Title: Danio rerio cltcl1 (Clathrin heavy chain)

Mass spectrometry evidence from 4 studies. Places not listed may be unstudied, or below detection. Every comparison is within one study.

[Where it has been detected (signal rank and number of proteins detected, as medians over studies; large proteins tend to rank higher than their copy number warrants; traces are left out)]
- embryo  no. 2500 of 7700 (1 study)
- larval trunk  no. 2500 of 5700 (1 study)
- larva  no. 2900 of 6000 (1 study)
- atrium  no. 2900 of 5300 (1 study)